# VNN1 – Pantetheinase in Homo sapiens [O95497]

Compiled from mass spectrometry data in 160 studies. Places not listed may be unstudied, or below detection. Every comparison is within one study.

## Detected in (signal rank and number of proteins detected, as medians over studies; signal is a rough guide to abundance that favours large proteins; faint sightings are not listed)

diffuse intrinsic pontine glioma cells; rank 140 of 2600 (1 study)
3D intestinal model; rank 100 of 1100 (1 study)
bile; rank 150 of 2000 (2 studies, 40 to 260)
3D intestinal model (Homo sapiens with Entamoeba histolytica); rank 160 of 1200 (1 study)
feces; rank 140 of 610 (1 study)
liver spheroids; rank 590 of 5900 (1 study)
municipal wastewater influent (microbial community with Homo sapiens); rank 830 of 9000 (1 study)
intestine; rank 440 of 2200 (1 study)
stool; rank 190 of 370 (1 study)
blood plasma; rank 320 of 630 (10 studies, middle half 250 to 390)
intestinal organoid monolayers (Homo sapiens with microbial community); rank 1000 of 6300 (1 study)
neutrophils; rank 720 of 3100 (4 studies, 560 to 1200)
blood serum; rank 280 of 450 (3 studies, 180 to 320)
blood neutrophils; rank 800 of 3500 (10 studies, middle half 680 to 960)
primary hepatocytes; rank 1100 of 4900 (3 studies, 810 to 1400)
surgical drain fluid; rank 650 of 1700 (1 study)
bronchoalveolar lavage fluid; rank 610 of 1400 (2 studies, 600 to 610)
sputum; rank 820 of 2600 (1 study)
wound fluid; rank 450 of 750 (1 study)
blood platelets; rank 1000 of 4100 (1 study)
AsPC-1 cells; rank 1000 of 4000 (3 studies, 520 to 1300)
urine; rank 720 of 1700 (8 studies, middle half 580 to 1000)
aqueous humor; rank 680 of 1500 (2 studies, 580 to 770)
lymph node perfusate; rank 670 of 1500 (1 study)
hepatocyte spheroids; rank 1000 of 3200 (3 studies, 410 to 1200)
bile duct; rank 1200 of 4600 (1 study)
amniotic fluid; rank 760 of 1700 (2 studies, 690 to 820)
jejunal mucosa; rank 1500 of 6400 (1 study)
low-density neutrophils; rank 1100 of 3100 (1 study)
drain fluid; rank 740 of 1500 (1 study)
SUIT-2 cells; rank 910 of 2100 (1 study)
jejunal enterocytes; rank 1600 of 6200 (1 study)
cardiac microtissues; rank 1100 of 2800 (1 study)
SUIT-2.028 cells; rank 910 of 1700 (1 study)
cerebrospinal fluid; rank 850 of 1400 (2 studies, 700 to 990)
WI-38 cells; rank 1100 of 2500 (1 study)
feces (microbial community with Homo sapiens); rank 920 of 1600 (1 study)
SW620 cells; rank 2100 of 7200 (1 study)
colon organoids; rank 2000 of 6800 (1 study)
uterine fluid; rank 1200 of 2400 (1 study)
gingival crevicular fluid (Homo sapiens with microbial community); rank 1200 of 2500 (1 study)
ME-1 cells; rank 1900 of 5800 (1 study)
CD4+CCR6+ T cells; rank 1800 of 5000 (1 study)
monocytes; rank 1500 of 2800 (1 study)
HCCLM3 cells; rank 2300 of 5800 (1 study)
THP-1 cells (Homo sapiens with Semliki Forest virus); rank 2100 of 4900 (1 study)
monocytes (Homo sapiens with Zika virus); rank 1700 of 2800 (1 study)
iPSC-derived macrophages; rank 3000 of 9100 (1 study)
T cells; rank 2000 of 4000 (1 study)
AML blasts; rank 2400 of 5800 (2 studies, 2300 to 2600)
hepatocytes; rank 2100 of 4300 (6 studies, 1200 to 3000)
placenta barrier model; rank 3100 of 7000 (1 study)
UPMD2 cells; rank 2100 of 3200 (1 study)
liver; rank 2700 of 5100 (11 studies, middle half 1900 to 3200)
UPMM2 cells; rank 2100 of 3000 (1 study)
THP-1 cells; rank 3000 of 6100 (2 studies, 2800 to 3300)
monocyte-derived macrophages; rank 2600 of 4300 (3 studies, 56 to 3000)
metastatic pancreatic ductal adenocarcinoma tumor; rank 3300 of 7000 (1 study)
hepatic stellate cells; rank 3100 of 6400 (1 study)
blood; rank 2300 of 3400 (1 study)
pelvis; rank 2900 of 5400 (1 study)
kidney; rank 3200 of 6400 (1 study)
leukemic stem/progenitor cells; rank 3800 of 7800 (1 study)
peripheral blood leukemia cells; rank 3200 of 5600 (3 studies, 2000 to 3500)
umbilical vein endothelial cells; rank 3500 of 6500 (1 study)
peripheral blood AML blasts; rank 3300 of 5500 (1 study)
liver metastasis; rank 3700 of 7000 (1 study)
occipital artery; rank 2900 of 4200 (1 study)
vertebra; rank 3500 of 5700 (1 study)
iPSC-derived cardiomyocytes; rank 3600 of 6000 (1 study)
AML cells; rank 3800 of 6000 (1 study)
HUVEC; rank 4200 of 6500 (1 study)
peripheral blood mononuclear cells; rank 4000 of 5900 (1 study)
kidney tubulointerstitium; rank 4400 of 6800 (1 study)
mobilized peripheral blood CD34+ cells; rank 5100 of 8300 (1 study)
lung; rank 6300 of 9800 (2 studies, 5800 to 6700)

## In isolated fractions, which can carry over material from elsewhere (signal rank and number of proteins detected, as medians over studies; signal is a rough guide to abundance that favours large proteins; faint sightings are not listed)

NALM-6 cells, SMA-resistant membranes; rank 31 of 580 (1 study)
wastewater, soluble fraction (Homo sapiens with Sus scrofa with Gallus gallus with Bos taurus with Rattus norvegicus with Mus musculus); rank 100 of 620 (1 study)
primary NK cells, extracellular vesicles; rank 180 of 1700 (1 study)
AsPC-1 cells, culture medium; rank 190 of 1300 (1 study)
saliva, extracellular vesicles; rank 170 of 660 (1 study)
C91/PL cells, virions (Homo sapiens with Human T-lymphotropic virus 1); rank 310 of 2100 (1 study)
blood plasma, depleted of abundant proteins; rank 260 of 1300 (6 studies, 120 to 570)
blood serum, depleted of abundant proteins; rank 240 of 980 (2 studies, 220 to 250)
Caco-2 cells, culture medium; rank 350 of 2000 (1 study)
3D bone model, culture medium; rank 550 of 2300 (1 study)
colorectal cancer organoids, culture medium; rank 960 of 3700 (1 study)

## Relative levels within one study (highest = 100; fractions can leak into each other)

Kupffer cells 100, hepatocytes 75, hepatic stellate cells 46
ME-1 cells 100, U-937 cells 5
HuH-1 cells 100, Huh7 cells 3, HuH-6 cells 1, HepG2 cells 1
AsPC-1 cells 100
HuH-1 cells 100, Huh7 cells 3, Huh-6 cells 1, PH5CM-LTb1 cells 1, down to HepG2 cells 1

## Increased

future preeclampsia vs uncomplicated pregnancy, in serum from women in the first trimester of pregnancy: 1.5-fold (n=30)
SBDS siRNA vs AllStars control siRNA, 2 days, in human foreskin fibroblast line hFF: 1.5-fold (n=3)
gefitinib-resistant HCC827/GR vs parental HCC827, in human HCC827 lung adenocarcinoma cells: 1.8-fold (n=3)
hypoxia (1% O2, 1 week) vs normoxia (21% O2), in human HEK293 wild-type cells: 2.2-fold (n=3)
elafibranor (5x Cmax, 7 days) vs DMSO vehicle, in 3D spheroids of primary human hepatocytes: 1.6-fold (n=5)
serum-free substitute vs fetal bovine serum at seeding, 1 week culture, in 3D spheroids of primary human hepatocytes: 1.7-fold (n=4)
replicative senescent vs proliferative, in NP-40-soluble fraction of human IMR90 lung fibroblasts: quantified only in Senescent (n=4)
hydrogen peroxide (2 h, lysed 24 h later) vs untreated, in proliferative early-passage human IMR90 lung fibroblasts: 3-fold (n=3)
basal-out suspension culture vs Matrigel culture, both in differentiation medium for 6 days, in human jejunal enteroids derived from adult stem cells: 320-fold (n=4)
apical-out suspension culture vs Matrigel culture, both in differentiation medium for 6 days, in human jejunal enteroids derived from adult stem cells: 560-fold (n=4)
long-term estrogen-deprived (LTED) cells in their own estrogen-free medium vs parental cells in normal medium, in human MCF7 breast cancer cells: 5.3-fold (n=3)
IFN-γ (48 h) vs no IFN-γ, both with negative control siRNA, in human NCI-H1944 lung adenocarcinoma cells: 1.5-fold (n=3)
IFN-γ (48 h) vs no IFN-γ, both with PTP4A1 siRNA, in human NCI-H1944 lung adenocarcinoma cells: 1.3-fold (n=3)
BCL2 inhibitor (72 h) vs DMSO, in human high-grade serous ovarian cancer cells: 2.9-fold (n=3)
signet ring carcinoma cells vs non-cancerous epithelial cells, in laser-microdissected cells from formalin-fixed prostate tissue of a patient with signet ring cell carcinoma: quantified only in signet ring cells (n=3)
periprosthetic joint infection vs non-infectious arthroplasty failure, in sonicate fluid from arthroplasty components removed at revision surgery from people: 5-fold (n=24)
hypoxia vs normoxia, both at pH 7.4, in human SW1222 colorectal cancer cells: 2.3-fold (n=3)
hypoxia vs normoxia, both at pH 6.4, in human SW1222 colorectal cancer cells: 1.7-fold (n=3)
Semliki Forest virus infection vs mock, in human THP-1 cells: 2.6-fold (n=4)
reconditioning with whole blood vs decellularized, in tissue-engineered human veins: 1.7-fold (n=15)

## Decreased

triple-negative breast tumor vs matched adjacent non-tumor tissue, in surgically resected breast tissue from patients with triple-negative breast cancer: 2.9-fold (n=9)
Inflachromene (5 days) vs untreated, in proliferative early-passage human IMR90 lung fibroblasts: 8.8-fold (n=3)
Ngn2-induced neurons (18 days) vs hiPSCs, in human hiPSC-derived Ngn2-induced neurons vs human hiPSCs: 16-fold (n=2)
FT671 vs DMSO, undifferentiated, in human SH-SY5Y neuroblastoma cells: 2.7-fold (n=3)
primary ciliary dyskinesia vs cystic fibrosis before therapy, in sputum of adults and adolescents: 4-fold (n=29)
primary ciliary dyskinesia vs cystic fibrosis on elexacaftor/tezacaftor/ivacaftor therapy, in sputum of adults and adolescents: 2.5-fold (n=29)
recipients 4 weeks after transplantation vs donors before transplantation, in urine of people in living kidney transplantation: 2-fold (n=23)

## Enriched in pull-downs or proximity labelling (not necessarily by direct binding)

CD9-TurboID vs cytosolic TurboID, 30 min biotin, in streptavidin pull-downs of biotinylated proteins from CD9-knockout human A549 lung epithelial cells: 3.8-fold (n=3)
CD9-TurboID vs cytosolic TurboID, 60 min biotin, in streptavidin pull-downs of biotinylated proteins from CD9-knockout human A549 lung epithelial cells: 4.8-fold (n=3)
CD9-TurboID vs cytosolic TurboID, 240 min biotin, in streptavidin pull-downs of biotinylated proteins from CD9-knockout human A549 lung epithelial cells: 4.4-fold (n=3)
nanoparticle set B enrichment vs no nanoparticles, in human cerebrospinal fluid peptides in the flow-through of mixed-mode anion exchange glycopeptide enrichment: 4.4-fold (n=2)
TMEM192-3xHA vs TMEM192-2xFLAG IP, in parental cells, in lysosome immunoprecipitations from human 293T cells expressing tagged TMEM192: quantified only in PAR HA LysoIP (n=4)

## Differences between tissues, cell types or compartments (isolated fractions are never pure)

liver sinusoidal endothelial cells vs hepatocytes, in Homo sapiens: quantified only in Hepatocytes (n=3)
low-density vs normal-density neutrophils, both from G-CSF-treated donors, in Homo sapiens: 11-fold lower (n=6)